Title: At1g78200 – Probable protein phosphatase 2C 17, Arabidopsis thaliana

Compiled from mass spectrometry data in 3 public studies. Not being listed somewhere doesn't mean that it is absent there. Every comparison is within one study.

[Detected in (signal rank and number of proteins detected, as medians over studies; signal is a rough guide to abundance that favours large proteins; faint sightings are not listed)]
- whole plant [no. 6800 of 10000 (1 study)]

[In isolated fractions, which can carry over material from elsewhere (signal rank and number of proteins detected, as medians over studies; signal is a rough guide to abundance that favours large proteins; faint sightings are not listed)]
- cultured cells, clathrin-coated vesicles [no. 520 of 3400 (1 study)]

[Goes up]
- pNHP1 line vs wild type, in leaves of 28-day-old Arabidopsis thaliana plants: 1.6x (n=3)